# Homo sapiens Teneurin-3 (TENM3)

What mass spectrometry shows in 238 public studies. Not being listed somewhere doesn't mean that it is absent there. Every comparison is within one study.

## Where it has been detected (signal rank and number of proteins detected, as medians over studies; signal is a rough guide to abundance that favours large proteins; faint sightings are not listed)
iPSC-derived astrocytes (Homo sapiens with JC polyomavirus)	rank 700 of 7600 (1 study)
trophoblast stem cells	rank 750 of 5200 (2 studies, 290 to 1200)
placenta barrier model	rank 910 of 7000 (1 study)
1BR3-hTERT cells	rank 1000 of 7400 (1 study)
JJN-3 cells	rank 1400 of 8400 (1 study)
H4 cells	rank 1200 of 5100 (1 study)
SaOS-2 cells	rank 1500 of 5400 (2 studies, 1000 to 1900)
iPSC-derived cortical neurons	rank 1500 of 5500 (2 studies, 830 to 2200)
TIG-3 cells	rank 1700 of 6700 (1 study)
iPSC-derived neural cells	rank 2000 of 8300 (1 study)
D283 Med cells	rank 2200 of 9600 (1 study)
iPSC-derived skeletal muscle cells	rank 780 of 1200 (1 study)
CHLA-266 cells	rank 1300 of 2700 (1 study)
blood outgrowth endothelial cells	rank 2200 of 8300 (1 study)
NIH:OVCAR-3 cells	rank 1700 of 4900 (1 study)
ARPE-19 cells	rank 2200 of 8300 (1 study)
gastric cancer cell lines	rank 2200 of 7500 (1 study)
Hs 578T cells	rank 2000 of 5800 (1 study)
embryoid bodies	rank 2300 of 7200 (1 study)
H226 cells	rank 1600 of 3100 (1 study)
prefrontal cortex	rank 2600 of 8500 (1 study)
iPSC-derived astrocytes	rank 2400 of 6800 (4 studies, 570 to 3200)
KYSE-270 cells	rank 2700 of 8300 (1 study)
1321N1 cells	rank 3100 of 11000 (1 study)
N/TERT-1 keratinocytes	rank 2500 of 6900 (1 study)
bone marrow stromal stem cells	rank 1800 of 3700 (1 study)
SW1710 cells	rank 1600 of 2500 (1 study)
LPS141 cells	rank 2600 of 6600 (1 study)
NB1 cells	rank 2900 of 8300 (2 studies, 1600 to 4200)
NCI-H929 cells	rank 3000 of 8500 (1 study)
U2OS cells	rank 2800 of 7500 (8 studies, middle half 1900 to 3500)
AGS cells	rank 2400 of 5300 (3 studies, 2100 to 2600)
teratoma	rank 2000 of 3400 (1 study)
MKL-1 cells (Homo sapiens with Merkel cell polyomavirus)	rank 2100 of 3900 (1 study)
bone marrow mesenchymal stem cells	rank 2900 of 7100 (1 study)
HT-1080 cells	rank 3200 of 8500 (2 studies, 2800 to 3500)
iPSC-derived neuronal cells	rank 3000 of 7600 (1 study)
DAOY cells	rank 2700 of 5900 (2 studies, 2400 to 2900)
placental villi (Homo sapiens with Zika virus)	rank 2000 of 3200 (1 study)
TT cells	rank 3100 of 8100 (1 study)
COR-L24 cells	rank 3300 of 8500 (1 study)
skin fibroblasts	rank 2900 of 6500 (2 studies, 2300 to 3500)
NCI-H1568 cells	rank 3100 of 7200 (1 study)
HEK293 Flp-In cells	rank 3400 of 8400 (1 study)
placental villi	rank 2100 of 3200 (1 study)
cortical organoids	rank 2700 of 5500 (2 studies, 2400 to 3000)
OVCAR-3 cells	rank 3400 of 8700 (2 studies, 2800 to 4000)
choroid plexus organoids	rank 3000 of 6300 (1 study)
perirhinal cortex	rank 2600 of 4900 (1 study)
BE(2)-C cells	rank 3200 of 7400 (1 study)
SH-SY5Y cells	rank 3200 of 7300 (10 studies, middle half 2500 to 4400)
germinal vesicle oocytes	rank 2900 of 6000 (1 study)
2-cell embryo	rank 3000 of 6100 (1 study)
osteosarcoma cells	rank 3200 of 7100 (1 study)
IGROV1 cells	rank 2800 of 5200 (1 study)
foreskin fibroblasts	rank 3300 of 7200 (1 study)
RCC4 cells	rank 3100 of 6300 (1 study)
pancreatic cancer cells	rank 2500 of 4000 (1 study)
GAMG cells	rank 3200 of 6600 (1 study)
ERα-CALUX cells	rank 2700 of 4700 (1 study)
mesenchymal stem cells	rank 3100 of 6300 (1 study)
hTERT RPE-1 cells	rank 3500 of 7800 (2 studies, 2100 to 4800)
Caco-2 cells (Homo sapiens with Severe acute respiratory syndrome coronavirus 2)	rank 2700 of 4500 (1 study)
midbrain organoids	rank 3200 of 6300 (1 study)
giant cell tumor of bone cells	rank 3400 of 7000 (1 study)
induced neurons	rank 3600 of 7600 (3 studies, 3400 to 3700)
cerebral organoids	rank 3200 of 6100 (7 studies, 650 to 4500)
brain organoids (Homo sapiens with Oropouche virus)	rank 3000 of 5200 (1 study)
neural stem cells	rank 3900 of 8400 (2 studies, 3600 to 4100)
SK-OV-3 cells	rank 3000 of 4900 (1 study)
SK-N-BE(2) cells	rank 3500 of 6800 (2 studies, 2800 to 4200)
WaGa cells (Homo sapiens with Merkel cell polyomavirus)	rank 2700 of 4000 (1 study)
MAST109 cells	rank 4000 of 8700 (1 study)
brain microvascular endothelial cells	rank 2700 of 4000 (1 study)
embryonic stem cells	rank 4200 of 9000 (3 studies, 2600 to 4200)
DLD-1 cells	rank 4200 of 8900 (3 studies, 3800 to 4700)
osteoblasts	rank 3800 of 7100 (1 study)
SCaBER cells	rank 3400 of 5400 (1 study)
DKFZ-BT40 cells	rank 3500 of 5600 (1 study)
A549-ACE2 cells	rank 3400 of 5300 (2 studies, 2500 to 4300)
HCT-15 cells	rank 3400 of 5400 (1 study)
Merkel cell carcinoma xenograft tumor (Homo sapiens with Mus musculus)	rank 4900 of 11000 (1 study)
Mast97 cells	rank 4400 of 8700 (1 study)
cerebral cortex	rank 3600 of 5600 (1 study)
induced pluripotent stem cells	rank 4300 of 7900 (8 studies, middle half 3700 to 4300)
MD55A3 cells	rank 4200 of 7700 (1 study)
hippocampal graft (Homo sapiens with Mus musculus)	rank 4300 of 7600 (1 study)
HEK293 cells	rank 4300 of 7800 (10 studies, middle half 3900 to 4900)
fibroblasts	rank 3900 of 6200 (2 studies, 3300 to 4500)
SU.86.86 cells	rank 4400 of 7900 (1 study)
hippocampus	rank 3600 of 5300 (1 study)
proximal tubular epithelial cells	rank 4000 of 6400 (1 study)
Flp-In T-REx 293 cells	rank 4600 of 8300 (1 study)
A375 cells	rank 4600 of 8500 (2 studies, 3100 to 6100)
iPSC-derived neurons	rank 4300 of 7500 (4 studies, 3700 to 5100)
HFFF2 cells	rank 4100 of 6700 (1 study)
IMR-90 cells	rank 4400 of 7500 (1 study)
A549 cells	rank 4500 of 8000 (3 studies, 4100 to 4600)
melanoma cells	rank 4400 of 7400 (1 study)
CA1 region of hippocampus	rank 3700 of 5300 (1 study)
cardiac endothelial cells	rank 4700 of 8400 (1 study)
MEL202 R625G-DEG cells	rank 4600 of 7900 (1 study)
iPSC-derived cardiomyocytes	rank 5400 of 11000 (1 study)
brain endothelial cells	rank 4800 of 8500 (1 study)
HFFF2 cells (Homo sapiens with Human betaherpesvirus 5)	rank 4300 of 6800 (1 study)
DKFZ-BT66 cells	rank 4000 of 5700 (1 study)
MCF7 cells	rank 4500 of 7400 (2 studies, 4100 to 4900)
293T cells	rank 4600 of 7600 (1 study)
lung endothelial cells	rank 4900 of 8500 (1 study)
293T cells (Homo sapiens with Severe acute respiratory syndrome coronavirus 2)	rank 4600 of 7600 (1 study)
SUM159PT cells	rank 4100 of 5800 (2 studies, 3700 to 4400)
A673 cells	rank 4300 of 6300 (1 study)
HUVEC	rank 4800 of 7900 (2 studies, 4100 to 5500)
A549-ACE2 cells (Homo sapiens with Severe acute respiratory syndrome coronavirus 2)	rank 4300 of 6300 (1 study)
LM2 cells	rank 4700 of 7400 (1 study)
kidney endothelial cells	rank 5100 of 8500 (1 study)
HAP1 cells	rank 4800 of 7400 (6 studies, 3300 to 5900)
Flp-In 293 cells	rank 4900 of 7700 (1 study)
medulloblastoma	rank 4900 of 7700 (2 studies, 4500 to 5300)
iPSC-derived midbrain progenitor cells	rank 4600 of 6700 (1 study)
aortic endothelial cells	rank 5300 of 8600 (1 study)
HEK293T cells	rank 5000 of 7400 (4 studies, 3100 to 6000)
KCNR cells	rank 5400 of 8700 (1 study)
MDA-MB-231 cells	rank 5000 of 7300 (5 studies, 870 to 5800)
medulloblastoma tumor	rank 5300 of 8300 (1 study)
iPSC-derived dopaminergic neurons	rank 5500 of 8800 (1 study)
A549 cells (Homo sapiens with Influenza A virus)	rank 5500 of 8600 (1 study)
T-REx-293 cells	rank 5700 of 8900 (1 study)
HMC3 cells	rank 5500 of 8100 (2 studies, 5400 to 5500)
HCT116 cells	rank 5600 of 8300 (2 studies, 3800 to 7400)
endothelial colony forming cells	rank 5600 of 8300 (1 study)
LS180 cells	rank 6600 of 11000 (1 study)

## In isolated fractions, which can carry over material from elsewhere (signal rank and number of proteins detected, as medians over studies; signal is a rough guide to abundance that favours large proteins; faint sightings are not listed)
iPSC-derived astrocytes, extracellular vesicles	rank 66 of 3600 (1 study)
pancreatic stellate cells, cell surface	rank 49 of 1800 (1 study)
RS4;11 cells, cell surface	rank 68 of 2600 (1 study)
iPSC-derived astrocytes, extracellular vesicles (Homo sapiens with JC polyomavirus)	rank 81 of 3600 (1 study)
H522 cells, culture medium	rank 57 of 1300 (1 study)
ARH-77 cells, cell surface	rank 120 of 2500 (1 study)
HF-TERT fibroblasts, cell surface (Homo sapiens with human cytomegalovirus)	rank 110 of 1700 (1 study)
L363 cells, cell surface	rank 160 of 3000 (1 study)
HFFF-TERT fibroblasts, cell surface	rank 140 of 1900 (2 studies, 100 to 170)
plasma cells, cell surface	rank 200 of 3500 (1 study)
breast fibroblasts, extracellular vesicles	rank 160 of 1100 (1 study)
SEM cells, cell surface	rank 260 of 2400 (1 study)
angular gyrus, sarkosyl-insoluble fraction	rank 500 of 7500 (1 study)
HaCaT cells, cell surface	rank 210 of 1100 (1 study)
SH-SY5Y cells, cell surface	rank 330 of 2300 (1 study)
N/TERT keratinocytes, cell surface	rank 380 of 2800 (1 study)
fibroblasts, culture medium	rank 270 of 1300 (1 study)
glioma cells, extracellular vesicles	rank 260 of 980 (1 study)
LAPC-4 cells, extracellular vesicles	rank 660 of 5600 (1 study)
cardiac progenitor cells, extracellular vesicles	rank 390 of 1300 (1 study)
HEK293T cells, extracellular vesicles	rank 530 of 2300 (4 studies, 400 to 570)
EBV B lymphoblastoid cells, cell surface	rank 600 of 2700 (1 study)
A549 cells, early endosomes (Homo sapiens with Influenza A virus)	rank 1200 of 7400 (1 study)
T128 cells, cell surface	rank 710 of 2800 (1 study)
HEK293T cells, REEP5-positive ER membrane vesicles	rank 850 of 3700 (1 study)
glioblastoma cells, culture medium	rank 670 of 2300 (1 study)
BV-173 cells, cell surface	rank 720 of 2500 (1 study)
glioblastoma cells, mitochondria-associated membranes	rank 1300 of 7500 (1 study)
SH-SY5Y cells, plasma membrane	rank 1100 of 4600 (1 study)
neuroblastoma xenograft, plasma membrane	rank 1100 of 4400 (1 study)
SK-N-BE(2)-C cells, plasma membrane	rank 1400 of 4900 (1 study)
A549 cells, late endosomes (Homo sapiens with Influenza A virus)	rank 1800 of 7200 (1 study)

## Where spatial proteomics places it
plasma membrane	U2OS cells, NCI-H322 cells, HEK293 cells, iNeurons, CFBE41o- cells

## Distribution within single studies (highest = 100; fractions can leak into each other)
autonomic ganglia cancer cell lines 100, central nervous system cancer cell lines 79, kidney cancer cell lines 65, urinary tract cancer cells 44, down to biliary tract cancer cell lines 10
T47D cells 100, MDA-MB-157 cells 42, SUM149PT cells 24, MCF7 cells 18, down to CAL-51 cells 12
RS4;11 cells cell surface 100, SEM cells cell surface 28, EBV B lymphoblastoid cells cell surface 12, BV-173 cells cell surface 7, down to REH cells cell surface 1
TMD5 cells 100, RCH-ACV cells 72, LC4-1 cells 31, SEM cells 29, down to COG-LL-394h cells 3
KYSE-270 cells 100, TT cells 85, COR-L24 cells 81, SU.86.86 cells 33
stromal vascular fraction 100, white adipose tissue 19, adipocytes 7
RPE1 cells 100, U2OS cells 86, HEK293T cells 18, HCT116 cells 5
NIH:OVCAR-3 cells 100, IGROV1 cells 49, CaOV3 cells 47, SK-OV-3 cells 42, down to OVSAHO cells 16
fractions of neural stem cells: nucleus 100, whole 57, cytosol 39
fractions of HEK293T cells: REEP5-positive ER membrane vesicles 100, microsomes 33, whole 15
fractions of HEK293T cells: SEC61b-positive ER membrane vesicles 100, microsomes 46, whole 26
fractions of MDA-MB-231 cells: small extracellular vesicles 100, large extracellular vesicles 49, motile vesicles 19, blebbisomes 16

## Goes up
day 25 vs day 0 of differentiation [human cerebral organoids derived from stem cells]: 1.5x (n=4)
cortical organoids (IDMA medium) vs undifferentiated iPSCs [10-week cortical organoids differentiated from human induced pluripotent stem cells vs human induced pluripotent stem cells (UCLiOO017-A-1 line)]: 1.7x (n=3)
FBL knockdown vs scrambled control, 96 h [cultured human cells]: 1.5x (n=3)
embryoid body differentiation vs undifferentiated stem cells [embryoid bodies differentiated from human HS980 embryonic stem cells vs human HS980 embryonic stem cells]: 1.6x (n=3)
YRDC knockdown vs control knockdown, both in high threonine medium [human GSC456 glioblastoma stem cells]: 1.6x (n=4)
gefitinib-resistant HCC827/GR vs parental HCC827 [human HCC827 lung adenocarcinoma cells]: quantified only in GR resistant (n=3)
ATP5F1B knockout vs wild type [human HEK293 cells]: 1.5x (n=3)
chronic heat stress 39 °C for 1 day vs 37 °C, wild type [human HEK293T cells]: 2x (n=3)
chronic heat stress 39 °C for 4 days vs 37 °C, wild type [human HEK293T cells]: 1.6x (n=3)
chronic heat stress 39 °C for 4 days vs 37 °C, Hsp90α knockout [human HEK293T cells]: 1.6x (n=3)
pro-fibrotic conditions (no bFGF, higher seeding density) vs control (bFGF) [decellularized extracellular matrix deposited by iPSC-derived cardiac fibroblasts]: 3x (n=3)
day 7 of neuronal differentiation vs undifferentiated iPSCs [human KOLF2.1J iPSCs differentiated into neurons in culture]: 1.7x (n=5)
day 5 vs day 0 of doxycycline-induced NGN3 differentiation [human NGN3-inducible iPSC-derived neurons (NGN3m line) differentiated in culture]: 1.6x (n=3)
day 5 vs day 3 of doxycycline-induced NGN3 differentiation [human NGN3-inducible iPSC-derived neurons (NGN3m line) differentiated in culture]: 2.7x (n=3)
squamous cell carcinoma vs adenocarcinoma [early-stage non-small cell lung cancer tumours]: 1.3x (n=32)
large cell neuroendocrine carcinoma vs adenocarcinoma [early-stage non-small cell lung cancer tumours]: 1.6x (n=10)
palbociclib (7 days) vs DMSO, in serum-containing medium [human MDA-MB-231 breast cancer cells]: 1.8x (n=2)
RMC-7977 (168 h) vs DMSO [human PANC-1 pancreatic cancer cells]: quantified only in RASi 168 h (n=3)
day 8 vs day 0 of neuronal induction, 3D culture [human ReNcell neural stem cells differentiated into neurons]: 1.4x (n=2)
FT671 vs DMSO, undifferentiated [human SH-SY5Y neuroblastoma cells]: 2x (n=3)
VZV infection (30 h) vs uninfected [human SK-N-BE2 neuroblastoma cells]: 1.6x (n=4)
TA shRNA knockdown vs no knockdown, both with doxycycline for 9 days [human WaGa Merkel cell carcinoma cells]: quantified only in TA knockdown (n=3)

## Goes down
CR-1-31-B (10 nM, 36 h) vs DMSO [human A375 melanoma cells]: quantified only in A375 DMSO (n=4)
BRAF-inhibitor-resistant A375R vs parental A375, both DMSO-treated [BRAF-inhibitor-resistant human A375R melanoma cells selected with PLX4032 vs human A375 melanoma cells]: 1.5x (n=4)
term vs second trimester gestation [extracellular vesicles isolated from human amniotic fluid]: 2.2x (n=6)
osteogenic induction for 14 days vs growth medium (day 0), mock control cells [human ASC/TERT1 adipose-derived mesenchymal stem cells carrying an empty vector]: 1.7x (n=3)
vaccinia virus infection (18 h) vs mock [human HFFF-TERT fibroblasts, cell-surface glycoprotein enrichment]: 1.4x (n=2)
replicative senescent vs proliferative [NP-40-insoluble fraction of human IMR90 lung fibroblasts]: 1.5x (n=4)
replicative senescent vs proliferative, both ATP-supplemented [NP-40-insoluble fraction of human IMR90 lung fibroblasts]: 1.5x (n=4)
Inflachromene (5 days) vs untreated [proliferative early-passage human IMR90 lung fibroblasts]: 1.6x (n=3)
serum starvation (0.01% FBS, 1 day) vs complete medium [proliferative early-passage human IMR90 lung fibroblasts]: 1.6x (n=3)
hydrogen peroxide (2 h, lysed 24 h later) vs untreated [proliferative early-passage human IMR90 lung fibroblasts]: 1.6x (n=3)
day 1 vs day 0 of neuronal differentiation [H9 human embryonic stem cells differentiating into induced neurons by NGN2 induction]: 1.4x (n=2)
day 8 vs day 0 of neuronal differentiation [H9 human embryonic stem cells differentiating into induced neurons by NGN2 induction]: 1.4x (n=2)
day 10 vs day 0 of neuronal differentiation [H9 human embryonic stem cells differentiating into induced neurons by NGN2 induction]: 1.5x (n=2)
day 12 vs day 0 of neuronal differentiation [H9 human embryonic stem cells differentiating into induced neurons by NGN2 induction]: 1.5x (n=2)
TNFα and IL-1β stimulation (14 days) vs unstimulated [small extracellular vesicles from the supernatant of human iPSC-derived astrocytes]: 2.9x (n=5)
passage 0 vs day 17 of differentiation [human induced pluripotent stem cells differentiated into keratinocytes in culture]: 1.7x (n=5)
erdafitinib-resistant vs parental [human JMSU1 bladder cancer cells]: 1.8x (n=3)
long-term estrogen-deprived (LTED) vs parental, both serum-starved and unstimulated [human MCF7 breast cancer cells]: quantified only in parental 0 min (n=3)
tamoxifen-resistant (TAMR) vs parental, both serum-starved and unstimulated [human MCF7 breast cancer cells]: 7.5x (n=3)
long-term estrogen-deprived (LTED) cells in their own estrogen-free medium vs parental cells in normal medium [human MCF7 breast cancer cells]: quantified only in parental (n=3)
tamoxifen-resistant (TAMR) cells with 4-hydroxytamoxifen vs parental cells in normal medium [human MCF7 breast cancer cells]: 3.5x (n=3)
long-term estrogen deprivation vs parental regular medium [human MCF7 breast cancer cells]: 7.3x (n=3)
NEDD4 siRNA knockdown vs control siRNA [human MDA-MB-231 breast cancer cells]: 1.9x (n=3)
palbociclib (7 days) vs DMSO [serum-free culture medium of human MDA-MB-231 breast cancer cells]: 1.6x (n=3)
CTCF degradation by IAA (48 h) vs untreated [human SEM B-cell acute lymphoblastic leukemia cells carrying an auxin-inducible degron on CTCF]: 1.3x (n=3)
heterozygous USP7 knockout vs wild type, undifferentiated [human SH-SY5Y neuroblastoma cells]: 2.5x (n=3)

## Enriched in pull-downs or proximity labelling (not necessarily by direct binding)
FLAG-SPSB1 pull-down vs empty vector pull-down [anti-FLAG pull-downs from human 293FT cells]: quantified only in SPSB1 bait (n=4)
wild-type KRAS PhastID pull-down vs no-bait control [PhastID proximity-labeling streptavidin pull-downs from human A549 cells]: 11x (n=3)
KRAS G12C PhastID pull-down vs no-bait control [PhastID proximity-labeling streptavidin pull-downs from human A549 cells]: 16x (n=3)
anti-PD-L1 proximity biotinylation pull-down vs IgG1 isotype control [streptavidin pull-downs of surface proximity-biotinylated proteins from human BLM melanoma cells]: 3x (n=3)
EPHB6-BirA*-FLAG pull-down vs YFP-BirA*-FLAG control [streptavidin pull-downs from human Flp-In T-REx HEK293 cells expressing BirA* fusion proteins, treated with tetracycline and biotin]: 20x (n=3)
LYN-miniTurbo pull-down vs GFP-miniTurbo, both DMSO [streptavidin pull-downs of miniTurbo proximity labelling in human Flp-In T-REx 293 cells]: 15x (n=3)
mature ISG15 bait vs eDHFR bait, both with interferon-α for 24 h [anti-FLAG Virotrap particle pull-downs from human HEK293T cells]: 2.2x (n=4)
ISG15 precursor bait vs eDHFR bait, both with interferon-α for 24 h [anti-FLAG Virotrap particle pull-downs from human HEK293T cells]: 2x (n=4)
biotinylated glycoproteins vs non-biotinylated background, parental cells [cell surface of human 293T cells]: 560x (n=4)
biotinylated glycoproteins vs non-biotinylated background, TECPR2 mutant cells [cell surface of human 293T cells]: 250x (n=4)
miniTurbo-CSNK1G1 (30 min biotin) vs miniTurbo-V5 alone (60 min biotin) [streptavidin pull-downs from human HEK293T cells]: quantified only in CK1γ1 bait (n=3)
miniTurbo-CSNK1G3 (30 min biotin) vs miniTurbo-V5 alone (60 min biotin) [streptavidin pull-downs from human HEK293T cells]: quantified only in CK1γ3 bait (n=3)
EPHA2-BirA*-FLAG BioID vs YFP-BirA*-FLAG control [streptavidin pull-downs from human HEK293 T-REx cells expressing BirA*-FLAG fusions, induced with tetracycline and treated with biotin]: 8.5x (n=3)
PRICKLE3 miniTurboID vs miniTurboID alone [streptavidin pull-downs of biotinylated proteins from human HEK293 T-REx cells expressing miniTurboID-V5]: quantified only in PRICKLE3 bait (n=5)
TYK2-TurboID vs TurboID-GFP-NES, no IFN-α2 [streptavidin pull-downs of biotinylated proteins from human MRC-5/hTERT lung fibroblasts expressing TurboID fusions]: quantified only in TYK2 0 min (n=3)
Ac4GalNAz-labelled pull-down vs vehicle (DMSO) pull-down [streptavidin pull-downs of newly synthesized extracellular matrix proteins from human NCI-H358 lung carcinoma cells grown in decellularized rat lung scaffolds]: quantified only in scaffold Ac4GalNAz (n=3)
NS2A BioID vs negative control [BioID proximity-labelled proteins from human T-REx HEK293 cells]: 6.6x (n=3)
endocytosed biotinylated capture vs control capture, normoxia [streptavidin pull-downs from human U87MG glioma cells]: quantified only in Endocytosed normoxia (n=3)
endocytosed biotinylated capture vs control capture, hypoxia [streptavidin pull-downs from human U87MG glioma cells]: quantified only in Endocytosed hypoxia (n=3)

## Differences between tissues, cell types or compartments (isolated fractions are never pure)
primary adipocytes vs stromal vascular fraction [Homo sapiens]: 10x lower (n=7)
blood outgrowth endothelial cells vs umbilical vein endothelial cells, both untreated [Homo sapiens]: 9.2x higher (n=3)
P1 vs P2 subpopulation [small extracellular vesicles from human cardiac progenitor cell cultures, SEC-separated]: 1.8x higher (n=4)
microsomes vs cell lysate [human HEK293T cells expressing cleavable epitope-tagged REEP5]: 1.9x higher (n=3)
microsomes vs cell lysate [human HEK293T cells expressing cleavable epitope-tagged SEC61b]: 1.7x higher (n=3)
KURAMOCHI vs NIHOVCAR3 cells [Homo sapiens]: 3.9x lower (n=6)
KURAMOCHI vs CAOV3 cells [Homo sapiens]: 1.8x lower (n=6)
MoVes vs small EVs [extracellular vesicles from human MDA-MB-231 breast cancer cells]: 4.9x lower (n=3)
nucleus vs whole cell input [human neural stem cells]: 1.7x higher (n=4)
nucleus vs cytosol [human neural stem cells]: 2.5x higher (n=4)
RS4;11 B-ALL cells vs EBV B lymphoblastoid cells [Homo sapiens cell surface]: 8.1x higher (n=3)
extracellular vesicles vs whole cell lysate [Homo sapiens trophectoderm stem cells]: quantified only in EVs (n=6)
whole adipose tissue vs stromal vascular fraction [Homo sapiens]: 4x lower (n=7)

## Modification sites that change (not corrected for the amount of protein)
S215 phosphorylation (Q9P273): 10% serum (10 min) vs untreated [human ML-1 cells]: 2.5x lower (n=4)
S43 phosphorylation (Q9P273): 8 days vs 0 min of differentiation [human pluripotent stem cells differentiating into cerebral organoids]: 2.5x higher (n=4)
T24 phosphorylation (Q9P273): 2 µM rosiglitazone vs solvent control [differentiated human SGBS adipocytes at day 12]: quantified only in solvent (n=4)
T24 phosphorylation (Q9P273): differentiated adipocytes (solvent) vs preadipocytes [differentiated human SGBS adipocytes at day 12 vs human SGBS preadipocytes]: quantified only in solvent (n=4)